Schizosaccharomyces pombe Probable NADH-ubiquinone oxidoreductase C947.15c, mitochondrial (SPBC947.15c)

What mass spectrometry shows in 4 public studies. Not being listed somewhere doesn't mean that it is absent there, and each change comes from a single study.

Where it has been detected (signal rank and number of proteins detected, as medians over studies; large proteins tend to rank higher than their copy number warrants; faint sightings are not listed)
* cultured cells [no. 880 of 2400 (3 studies, 580 to 1100)]

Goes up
* thiamine (5 h, slp1 repression) vs 0 h — fission yeast p41-nmt1:slp1 cells grown in EMM — 1.5× (n=4)
* thiamine (6 h, slp1 repression) vs 0 h — fission yeast p41-nmt1:slp1 cells grown in EMM — 1.5× (n=4)
* phosphate-free medium for 8 h vs before starvation — Schizosaccharomyces pombe whole-cell lysates — 1.9×
* phosphate-free medium for 12 h vs before starvation — Schizosaccharomyces pombe whole-cell lysates — 2.4×
* phosphate-free medium for 24 h vs before starvation — Schizosaccharomyces pombe whole-cell lysates — 3.7×